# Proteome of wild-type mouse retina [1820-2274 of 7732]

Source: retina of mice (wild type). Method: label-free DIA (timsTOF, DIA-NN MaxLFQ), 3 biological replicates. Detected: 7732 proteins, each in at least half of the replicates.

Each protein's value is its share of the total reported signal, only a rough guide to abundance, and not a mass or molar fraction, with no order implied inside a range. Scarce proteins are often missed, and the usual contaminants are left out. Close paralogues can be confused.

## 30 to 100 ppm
- Alanyl-tRNA editing protein Aarsd1 (Aarsd1)
- ABC-type organic anion transporter ABCA8A (Abca8a)
- Lysophosphatidylserine lipase ABHD12 (Abhd12)
- Abl interactor 1 (Abi1)
- Isobutyryl-CoA dehydrogenase, mitochondrial (Acad8)
- Acyl-coenzyme A thioesterase 1 (Acot1)
- Peroxisomal acyl-coenzyme A oxidase 1 (Acox1)
- Actin-related protein 10 (Actr10)
- Aminoacylase-1 (Acy1)
- Mitochondrial inner membrane m-AAA protease component AFG3L2 (Afg3l2)
- Protein argonaute-1 (Ago1)
- Activator of 90 kDa heat shock protein ATPase homolog 1 (Ahsa1)
- Alpha-2-HS-glycoprotein (Ahsg)
- Adenylate kinase 2, mitochondrial (Ak2)
- A-kinase anchor protein 12 (Akap12)
- CD166 antigen (Alcam)
- Dol-P-Glc:Glc(2)Man(9)GlcNAc(2)-PP-Dol alpha-1,2-glucosyltransferase (Alg10b)
- Alpha-1,3/1,6-mannosyltransferase ALG2 (Alg2)
- Ankyrin-3 (Ank3)
- Anoctamin-2 (Ano2)
- Annexin A3 (Anxa3)
- AP-1 complex subunit gamma-1 (Ap1g1)
- AP-1 complex subunit mu-1 (Ap1m1)
- Methylthioribulose-1-phosphate dehydratase (Apip)
- Apolipoprotein A-IV (Apoa4)
- MICOS complex subunit Mic27 (Apool)
- Adenine phosphoribosyltransferase (Aprt)
- ADP-ribosylation factor 6 (Arf6)
- Protein ARK2N (Ark2n)
- Armadillo repeat-containing protein 10 (Armc10)
- Beta-arrestin-1 (Arrb1)
- Ubiquitin-like-conjugating enzyme ATG3 (Atg3)
- Sodium/potassium-transporting ATPase subunit alpha-2 (Atp1a2)
- Plasma membrane calcium-transporting ATPase 4 (Atp2b4)
- Probable phospholipid-transporting ATPase IIA (Atp9a)
- BPTF-associated chromatin complex component 1 (Bacc1)
- BAG family molecular chaperone regulator 1 (Bag1)
- BAR/IMD domain-containing adapter protein 2 (Baiap2)
- BBSome complex member BBS1 (Bbs1)
- BBSome complex member BBS7 (Bbs7)
- B-cell lymphoma/leukemia 10 (Bcl10)
- BolA-like protein 1 (Bola1)
- BLOC-1-related complex subunit 5 (Borcs5)
- Bromodomain-containing protein 2 (Brd2)
- Bromodomain-containing protein 3 (Brd3)
- Bromodomain-containing protein 4 (Brd4)
- Protein BUD31 homolog (Bud31)
- eIF5-mimic protein 2 (Bzw1)
- Calcium-binding protein 39-like (Cab39l)
- Cell adhesion molecule 4 (Cadm4)
- Adenylyl cyclase-associated protein 2 (Cap2)
- Cysteine--tRNA ligase, cytoplasmic (Cars1)
- Caspase-3 (Casp3)
- Caveolae-associated protein 1 (Cavin1)
- Chromobox protein homolog 5 (Cbx5)
- Coiled-coil domain-containing protein 12 (Ccdc12)
- Coiled-coil domain-containing protein 124 (Ccdc124)
- Girdin (Ccdc88a)
- Coiled-coil domain-containing protein 92 (Ccdc92)
- CD99 antigen-like protein 2 (Cd99l2)
- Cadherin-20 (Cdh20)
- Cyclin-dependent kinase 5 (Cdk5)
- Phosphatidate cytidylyltransferase 1 (Cds1)
- CUGBP Elav-like family member 4 (Celf4)
- Centrosomal protein of 131 kDa (Cep131)
- Carboxylesterase 1C (Ces1c)
- Centrin-2 (Cetn2)
- Centrin-3 (Cetn3)
- Cilia- and flagella-associated protein 20 (Cfap20)
- Charged multivesicular body protein 2a (Chmp2a)
- CLIP-associating protein 2 (Clasp2)
- Calsyntenin-1 (Clstn1)
- COX assembly mitochondrial protein homolog (Cmc1)
- Consortin (Cnst)
- Cytochrome c oxidase assembly factor 3 homolog, mitochondrial (Coa3)
- Catechol O-methyltransferase (Comt)
- COP9 signalosome complex subunit 7a (Cops7a)
- COP9 signalosome complex subunit 7b (Cops7b)
- Coronin-7 (Coro7)
- Cytochrome c oxidase assembly protein COX20, mitochondrial (Cox20)
- Carboxypeptidase E (Cpe)
- Copine-1 (Cpne1)
- Gamma-crystallin D (Crygd)
- Cold shock domain-containing protein E1 (Csde1)
- Cystatin-C (Cst3)
- Cystathionine gamma-lyase (Cth)
- CBP80/20-dependent translation initiation factor (Ctif)
- Beta-catenin-like protein 1 (Ctnnbl1)
- Catenin delta-1 (Ctnnd1)
- Coxsackievirus and adenovirus receptor homolog (Cxadr)
- CXXC motif containing zinc binding protein (Czib)
- Dolichyl-diphosphooligosaccharide--protein glycosyltransferase subunit DAD1 (Dad1)
- DDB1- and CUL4-associated factor 7 (Dcaf7)
- Dephospho-CoA kinase domain-containing protein (Dcakd)
- Serine/threonine-protein kinase DCLK1 (Dclk1)
- Dynactin subunit 3 (Dctn3)
- Protein DDI1 homolog 2 (Ddi2)
- ATP-dependent RNA helicase DDX39A (Ddx39a)
- ATP-dependent RNA helicase DDX42 (Ddx42)
- Probable ATP-dependent RNA helicase DDX46 (Ddx46)
- DNA fragmentation factor subunit alpha (Dffa)
- Dehydrogenase/reductase SDR family member 4 (Dhrs4)
- ATP-dependent DNA/RNA helicase DHX36 (Dhx36)
- Diablo IAP-binding mitochondrial protein (Diablo)
- GTP-binding protein Di-Ras2 (Diras2)
- DnaJ homolog subfamily B member 1 (Dnajb1)
- Dynamin-2 (Dnm2)
- DNA (cytosine-5)-methyltransferase 3A (Dnmt3a)
- Zinc finger protein DPF3 (Dpf3)
- Developmentally-regulated GTP-binding protein 2 (Drg2)
- 3-beta-hydroxysteroid-Delta(8),Delta(7)-isomerase (Ebp)
- Ephrin-B1 (Efnb1)
- EH domain-containing protein 3 (Ehd3)
- Eukaryotic translation initiation factor 3 subunit G (Eif3g)
- Eukaryotic translation initiation factor 3 subunit I (Eif3i)
- Eukaryotic translation initiation factor 4E transporter (Eif4enif1)
- Eukaryotic translation initiation factor 4 gamma 1 (Eif4g1)
- ELAV-like protein 3 (Elavl3)
- Very long chain fatty acid elongase 4 (Elovl4)
- ER membrane protein complex subunit 1 (Emc1)
- Endonuclease domain-containing 1 protein (Endod1)
- Beta-enolase (Eno3)
- Mammalian ependymin-related protein 1 (Epdr1)
- Bifunctional epoxide hydrolase 2 (Ephx2)
- Eukaryotic peptide chain release factor subunit 1 (Etf1)
- Persulfide dioxygenase ETHE1, mitochondrial (Ethe1)
- Ethanolamine-phosphate phospho-lyase (Etnppl)
- Exosome complex component RRP41 (Exosc4)
- Exosome complex component RRP45 (Exosc9)
- Ezrin (Ezr)
- Protein FAM136A (Fam136a)
- Protein FAM177A1 (Fam177a1)
- Protein FAM3C (Fam3c)
- Protein FAM50A (Fam50a)
- FERM, ARHGEF and pleckstrin domain-containing protein 1 (Farp1)
- F-box/LRR-repeat protein 20 (Fbxl20)
- Ferrochelatase, mitochondrial (Fech)
- Fibrinogen alpha chain (Fga)
- Flt3-interacting zinc finger protein 1 (Fiz1)
- Filamin-A (Flna)
- Alpha-ketoglutarate-dependent dioxygenase FTO (Fto)
- Ras GTPase-activating protein-binding protein 2 (G3bp2)
- Lysosomal alpha-glucosidase (Gaa)
- Gamma-aminobutyric acid type B receptor subunit 2 (Gabbr2)
- GA-binding protein alpha chain (Gabpa)
- Gamma-aminobutyric acid receptor subunit beta-1 (Gabrb1)
- Glutamate decarboxylase 2 (Gad2)
- N-acetylgalactosamine kinase (Galk2)
- Transcriptional repressor p66 alpha (Gatad2a)
- Glutamine amidotransferase-like class 1 domain-containing protein 1 (Gatd1)
- 1,4-alpha-glucan-branching enzyme (Gbe1)
- Glutamate--cysteine ligase regulatory subunit (Gclm)
- Glycerophosphodiester phosphodiesterase 1 (Gde1)
- Golgi to ER traffic protein 4 homolog (Get4)
- Geranylgeranyl pyrophosphate synthase (Ggps1)
- Glutathione hydrolase 1 proenzyme (Ggt1)
- Glutathione hydrolase 7 (Ggt7)
- Guanine nucleotide-binding protein subunit alpha-11 (Gna11)
- Guanine nucleotide-binding protein G(I)/G(S)/G(O) subunit gamma-3 (Gng3)
- Glucosamine-6-phosphate deaminase 1 (Gnpda1)
- GPALPP motifs-containing protein 1 (Gpalpp1)
- Glycerol-3-phosphate dehydrogenase 1-like protein (Gpd1l)
- Glycerol-3-phosphate dehydrogenase, mitochondrial (Gpd2)
- Growth factor receptor-bound protein 2 (Grb2)
- Glutamate receptor-interacting protein 1 (Grip1)
- Gelsolin (Gsn)
- Glutathione S-transferase Mu 7 (Gstm7)
- Guanylate cyclase soluble subunit alpha-1 (Gucy1a1)
- Retinal guanylyl cyclase 2 (Gucy2f)
- Hydroxyacylglutathione hydrolase-like protein (Haghl)
- Huntingtin-associated protein 1 (Hap1)
- Histidine--tRNA ligase, cytoplasmic (Hars1)
- Potassium/sodium hyperpolarization-activated cyclic nucleotide-gated channel 1 (Hcn1)
- Protein deacetylase HDAC6 (Hdac6)
- Hephaestin (Heph)
- Adenosine 5'-monophosphoramidase HINT2 (Hint2)
- High mobility group protein 20A (Hmg20a)
- Protein Hook homolog 1 (Hook1)
- Protein Hook homolog 3 (Hook3)
- GTPase HRas (Hras)
- Isoleucine--tRNA ligase, cytoplasmic (Iars1)
- Isopentenyl-diphosphate Delta-isomerase 1 (Idi1)
- Immunoglobulin-binding protein 1 (Igbp1)
- Immunoglobulin superfamily member 11 (Igsf11)
- Immunoglobulin superfamily member 21 (Igsf21)
- Integrin-linked kinase-associated serine/threonine phosphatase 2C (Ilkap)
- Protein IMPACT (Impact)
- Importin-5 (Ipo5)
- Iron-sulfur cluster assembly 2 homolog, mitochondrial (Isca2)
- Isochorismatase domain-containing protein 1 (Isoc1)
- Integrin beta-1 (Itgb1)
- Inter-alpha-trypsin inhibitor heavy chain H5 (Itih5)
- Isovaleryl-CoA dehydrogenase, mitochondrial (Ivd)
- Jupiter microtubule associated homolog 1 (Jpt1)
- Potassium voltage-gated channel subfamily V member 2 (Kcnv2)
- BTB/POZ domain-containing protein KCTD12 (Kctd12)
- BTB/POZ domain-containing protein KCTD8 (Kctd8)
- Keratocan (Kera)
- Kinesin-like protein KIF21A (Kif21a)
- Kinesin-like protein KIF3B (Kif3b)
- Neural cell adhesion molecule L1 (L1cam)
- Serine beta-lactamase-like protein LACTB, mitochondrial (Lactb)
- Lysosome-associated membrane glycoprotein 2 (Lamp2)
- Lysosome-associated membrane glycoprotein 5 (Lamp5)
- Ragulator complex protein LAMTOR2 (Lamtor2)
- Ragulator complex protein LAMTOR3 (Lamtor3)
- RNA polymerase-associated protein LEO1 (Leo1)
- LIM domain and actin-binding protein 1 (Lima1)
- VIP36-like protein (Lman2l)
- Leucyl-cystinyl aminopeptidase (Lnpep)
- Endoplasmic reticulum junction formation protein lunapark (Lnpk)
- Acyl-CoA:lysophosphatidylglycerol acyltransferase 1 (Lpgat1)
- Protein LSM14 homolog A (Lsm14a)
- Acyl-protein thioesterase 2 (Lypla2)
- Microtubule-actin cross-linking factor 1, isoforms 1/2/3/4 (Macf1)
- MAP kinase-activating death domain protein (Madd)
- Amine oxidase [flavin-containing] A (Maoa)
- Microtubule-associated protein 1 light chain 3 beta (Map1lc3b)
- Microtubule-associated protein 1S (Map1s)
- Dual specificity mitogen-activated protein kinase kinase 4 (Map2k4)
- Dual specificity mitogen-activated protein kinase kinase 6 (Map2k6)
- N6-Methyl-AMP deaminase (Mapda)
- Mitogen-activated protein kinase 1 (Mapk1)
- C-Jun-amino-terminal kinase-interacting protein 3 (Mapk8ip3)
- Microtubule-associated protein RP/EB family member 2 (Mapre2)
- Methionine--tRNA ligase, cytoplasmic (Mars1)
- Mapk-regulated corepressor-interacting protein 1 (Mcrip1)
- Malignant T-cell-amplified sequence 1 (Mcts1)
- Calcium uniporter protein, mitochondrial (Mcu)
- Nuclear protein MDM1 (Mdm1)
- Mitochondrial fission factor (Mff)
- Glutathione S-transferase 3, mitochondrial (Mgst3)
- Malectin (Mlec)
- Myeloid leukemia factor 2 (Mlf2)
- MOB-like protein phocein (Mob4)
- Mitochondrial pyruvate carrier 1 (Mpc1)
- 3-mercaptopyruvate sulfurtransferase (Mpst)
- Large ribosomal subunit protein bL12m (Mrpl12)
- Large ribosomal subunit protein mL41 (Mrpl41)
- NADH-ubiquinone oxidoreductase chain 2 (mt-Nd2)
- Mitochondrial amidoxime reducing component 2 (Mtarc2)
- Microtubule cross-linking factor 3 (Mtcl3)
- NADH-ubiquinone oxidoreductase chain 5 (Mtnd5)
- Exosome RNA helicase MTR4 (Mtrex)
- Protein MTSS 2 (Mtss2)
- Metaxin-2 (Mtx2)
- Unconventional myosin-Va (Myo5a)
- Alpha-N-acetylgalactosaminidase (Naga)
- N-acetylneuraminate-9-phosphate synthase (Nans)
- Neurobeachin (Nbea)
- Nuclear cap-binding protein subunit 1 (Ncbp1)
- Neurochondrin (Ncdn)
- E3 ubiquitin-protein ligase NEDD4 (Nedd4)
- Ubiquitin-like protein NEDD8 (Nedd8)
- Neurofilament heavy polypeptide (Nefh)
- Deaminated glutathione amidase (Nit1)
- Nucleoside diphosphate kinase 3 (Nme3)
- Nicotinamide/nicotinic acid mononucleotide adenylyltransferase 1 (Nmnat1)
- Nucleolar protein 16 (Nop16)
- Probable aminopeptidase NPEPL1 (Npepl1)
- N-acetylneuraminate lyase (Npl)
- Ribosyldihydronicotinamide dehydrogenase [quinone] (Nqo2)
- Photoreceptor-specific nuclear receptor (Nr2e3)
- Nuclear receptor-binding protein (Nrbp1)
- Neurexin-1 (Nrxn1)
- 5'(3')-deoxyribonucleotidase, cytosolic type (Nt5c)
- 5'-nucleotidase domain-containing protein 3 (Nt5dc3)
- ADP-sugar pyrophosphatase (Nudt5)
- Nuclear pore complex protein Nup54 (Nup54)
- OCIA domain-containing protein 1 (Ociad1)
- Inositol polyphosphate 5-phosphatase OCRL (Ocrl)
- 5-oxoprolinase (Oplah)
- ORM1-like protein 3 (Ormdl3)
- tRNA N6-adenosine threonylcarbamoyltransferase (Osgep)
- Protein-arginine deiminase type-2 (Padi2)
- RNA polymerase II-associated factor 1 homolog (Paf1)
- Poly(ADP-ribose) glycohydrolase (Parg)
- Poly [ADP-ribose] polymerase 1 (Parp1)
- Protein PBDC1 (Pbdc1)
- Purkinje cell protein 2 (Pcp2)
- Prenylcysteine oxidase 1 (Pcyox1)
- Programmed cell death protein 10 (Pdcd10)
- PDZ and LIM domain protein 5 (Pdlim5)
- Pyridoxal-dependent decarboxylase domain-containing protein 1 (Pdxdc1)
- Peflin (Pef1)
- Prefoldin subunit 1 (Pfdn1)
- Serine/threonine-protein phosphatase PGAM5, mitochondrial (Pgam5)
- Phosphatidylinositol-binding clathrin assembly protein (Picalm)
- Phosphatidylinositol 4-phosphate 5-kinase type-1 gamma (Pip5k1c)
- Membrane-associated phosphatidylinositol transfer protein 3 (Pitpnm3)
- Platelet-activating factor acetylhydrolase (Pla2g7)
- 5'-3' exonuclease PLD3 (Pld3)
- Plasminogen receptor (KT) (Plgrkt)
- Phospholipid phosphatase 2 (Plpp2)
- Phospholipid phosphatase-related protein type 4 (Plppr4)
- Plexin-B2 (Plxnb2)
- Melanocyte protein PMEL (Pmel)
- Phosphomannomutase 1 (Pmm1)
- DNA polymerase beta (Polb)
- DNA-directed RNA polymerase II subunit RPB1 (Polr2a)
- Serum paraoxonase/arylesterase 1 (Pon1)
- NADPH--cytochrome P450 reductase (Por)
- Peptidyl-prolyl cis-trans isomerase F, mitochondrial (Ppif)
- Peptidyl-prolyl cis-trans isomerase G (Ppig)
- Protein phosphatase 1H (Ppm1h)
- Protein phosphatase 1 regulatory subunit 12A (Ppp1r12a)
- Serine/threonine-protein phosphatase 2A 56 kDa regulatory subunit gamma isoform (Ppp2r5c)
- Serine/threonine-protein phosphatase 4 regulatory subunit 2 (Ppp4r2)
- Serine/threonine-protein phosphatase 6 regulatory subunit 3 (Ppp6r3)
- Palmitoyl-protein thioesterase 1 (Ppt1)
- Prickle-like protein 1 (Prickle1)
- PRKR-interacting protein 1 (Prkrip1)
- U4/U6 small nuclear ribonucleoprotein Prp31 (Prpf31)
- Pre-mRNA-splicing factor 38B (Prpf38b)
- Pre-mRNA-processing-splicing factor 8 (Prpf8)
- Phosphoribosyl pyrophosphate synthase-associated protein 2 (Prpsap2)
- Protein PRRC2C (Prrc2c)
- Prostamide/prostaglandin F synthase (Prxl2b)
- 26S proteasome regulatory subunit 6B (Psmc4)
- Proteasome inhibitor PI31 subunit (Psmf1)
- Prostaglandin E synthase 2 (Ptges2)
- Prostaglandin reductase 2 (Ptgr2)
- Protein tyrosine phosphatase type IVA 2 (Ptp4a2)
- Tyrosine-protein phosphatase non-receptor type 11 (Ptpn11)
- Pregnancy zone protein (Pzp)
- UPF0461 protein C5orf24 homolog (Q80X32)
- Glutamine--tRNA ligase (Qars1)
- Queuosine 5'-phosphate N-glycosylase/hydrolase (QNG1)
- Ras-related protein Rab-4A (Rab4a)
- Rap1 GTPase-activating protein 1 (Rap1gap)
- Probable arginine--tRNA ligase, mitochondrial (Rars2)
- RNA binding protein fox-1 homolog 2 (Rbfox2)
- RNA-binding protein 10 (Rbm10)
- RNA-binding protein 4 (Rbm4)
- RNA-binding protein 42 (Rbm42)
- Radixin (Rdx)
- Mitochondrial Rho GTPase 2 (Rhot2)
- E3 ubiquitin-protein ligase RNF14 (Rnf14)
- RING-box protein 2 (Rnf7)
- Aminopeptidase B (Rnpep)
- Protein rogdi homolog (Rogdi)
- Oxygen-regulated protein 1 (Rp1)
- Retinitis pigmentosa 1-like 1 protein (Rp1l1)
- Large ribosomal subunit protein eL20 (Rpl18a)
- Large ribosomal subunit protein eL38 (Rpl38)
- Ribosomal protein S6 kinase alpha-3 (Rps6ka3)
- Ras-related GTP-binding protein B (Rragb)
- Ribosome-binding protein 1 (Rrbp1)
- RWD domain-containing protein 1 (Rwdd1)
- Sarcosine dehydrogenase, mitochondrial (Sardh)
- U4/U6.U5 tri-snRNP-associated protein 1 (Sart1)
- Ribosome maturation protein SBDS (Sbds)
- Protein SCAI (Scai)
- Saccharopine dehydrogenase-like oxidoreductase (Sccpdh)
- Secretogranin-2 (Scg2)
- Secretoglobin family 2B member 2 (Scgb2b2)
- Secernin-2 (Scrn2)
- Secernin-3 (Scrn3)
- SCY1-like protein 2 (Scyl2)
- Epimerase family protein SDR39U1 (Sdr39u1)
- Protein transport protein Sec23A (Sec23a)
- Protein transport protein Sec61 subunit alpha isoform 1 (Sec61a1)
- Semaphorin-4B (Sema4b)
- Septin-9 (Septin9)
- Serpin B6 (Serpinb6)
- Histone-lysine N-methyltransferase SETD2 (Setd2)
- Histone-lysine N-methyltransferase SETD7 (Setd7)
- Endophilin-B1 (Sh3glb1)
- Protein shisa-9 (Shisa9)
- NAD-dependent protein deacetylase sirtuin-2 (Sirt2)
- Monocarboxylate transporter 4 (Slc16a3)
- Solute carrier family 25 member 16 (Slc25a16)
- Choline transporter-like protein 1 (Slc44a1)
- Band 3 anion transport protein (Slc4a1)
- SWI/SNF-related matrix-associated actin-dependent regulator of chromatin subfamily A member 2 (Smarca2)
- SWI/SNF-related matrix-associated actin-dependent regulator of chromatin subfamily A member 4 (Smarca4)
- SWI/SNF-related matrix-associated actin-dependent regulator of chromatin subfamily A member 5 (Smarca5)
- Structural maintenance of chromosomes flexible hinge domain-containing protein 1 (Smchd1)
- Synaptosomal-associated protein 29 (Snap29)
- Staphylococcal nuclease domain-containing protein 1 (Snd1)
- Beta-2-syntrophin (Sntb2)
- Sorting nexin-12 (Snx12)
- Sorbitol dehydrogenase (Sord)
- Signal peptidase complex subunit 1 (Spcs1)
- Mitochondrial inner membrane m-AAA protease component paraplegin (Spg7)
- Signal recognition particle 14 kDa protein (Srp14)
- Signal recognition particle subunit SRP68 (Srp68)
- Signal recognition particle 9 kDa protein (Srp9)
- Single-stranded DNA-binding protein 2 (Ssbp2)
- Signal transducer and activator of transcription 5B (Stat5b)
- Stromal interaction molecule 1 (Stim1)
- Stomatin-like protein 2, mitochondrial (Stoml2)
- Striatin-3 (Strn3)
- Striatin-4 (Strn4)
- Dolichyl-diphosphooligosaccharide--protein glycosyltransferase subunit STT3B (Stt3b)
- Syntaxin-1A (Stx1a)
- Syntaxin-5 (Stx5)
- Syntaxin-6 (Stx6)
- Protein SGT1 homolog (Sugt1)
- Synapse-associated protein 1 (Syap1)
- Nesprin-1 (Syne1)
- Transcription initiation factor TFIID subunit 9 (Taf9)
- Transport and Golgi organization 2 homolog (Tango2)
- Tubulin-folding cofactor B (Tbcb)
- F-box-like/WD repeat-containing protein TBL1XR1 (Tbl1xr1)
- Telomeric repeat-binding factor 2-interacting protein 1 (Terf2ip)
- Acyl-coenzyme A thioesterase THEM4 (Them4)
- Nucleolysin TIAR (Tial1)
- Mitochondrial import inner membrane translocase subunit Tim13 (Timm13)
- TIP41-like protein (Tiprl)
- Tight junction protein 1 (Tjp1)
- Transmembrane 9 superfamily member 4 (Tm9sf4)
- Thymosin beta-4 (Tmsb4x)
- Thioredoxin-related transmembrane protein 4 (Tmx4)
- Toll-interacting protein (Tollip)
- Target of Myb1 membrane trafficking protein (Tom1)
- Trophoblast glycoprotein (Tpbg)
- Trophoblast glycoprotein-like (Tpbgl)
- TRAF-type zinc finger domain-containing protein 1 (Trafd1)
- Trafficking regulator of GLUT4 1 (Trarg1)
- Tripartite motif-containing protein 2 (Trim2)
- Tetratricopeptide repeat protein 1 (Ttc1)
- Tubulin--tyrosine ligase-like protein 12 (Ttll12)
- Thioredoxin, mitochondrial (Txn2)
- Thioredoxin reductase 2, mitochondrial (Txnrd2)
- U2 snRNP-associated SURP motif-containing protein (U2surp)
- NEDD8-activating enzyme E1 catalytic subunit (Uba3)
- Ubiquitin-conjugating enzyme E2 E3 (Ube2e3)
- Ubiquitin-conjugating enzyme E2 H (Ube2h)
- Ubiquitin domain-containing protein UBFD1 (Ubfd1)
- Ubiquitin-like protein 4A (Ubl4a)
- E3 ubiquitin-protein ligase UBR4 (Ubr4)
- UBX domain-containing protein 4 (Ubxn4)
- Ubiquitin carboxyl-terminal hydrolase isozyme L5 (Uchl5)
- Upstream stimulatory factor 2 (Usf2)
- Ubiquitin carboxyl-terminal hydrolase 7 (Usp7)
- Deubiquitinating protein VCPIP1 (Vcpip1)
- Vitamin K epoxide reductase complex subunit 1-like protein 1 (Vkorc1l1)
- Vacuolar ATPase assembly protein VMA12 (Vma12)
- Syndetin (Vps50)
- Visual system homeobox 2 (Vsx2)
- WD repeat-containing protein 37 (Wdr37)
- WD repeat-containing protein 7 (Wdr7)
- Xaa-Pro aminopeptidase 1 (Xpnpep1)
- X-ray repair cross-complementing protein 5 (Xrcc5)
- X-ray repair cross-complementing protein 6 (Xrcc6)
- Protein YIPF5 (Yipf5)
- YLP motif-containing protein 1 (Ylpm1)
- Transcriptional repressor protein YY1 (Yy1)
- Zinc finger CCCH domain-containing protein 15 (Zc3h15)
- Zinc finger CCHC domain-containing protein 8 (Zcchc8)
- Zinc finger protein 62 (Zfp62)
- Zinc finger RNA-binding protein (Zfr)
- Zinc finger Ran-binding domain-containing protein 2 (Zranb2)
- Zyxin (Zyx)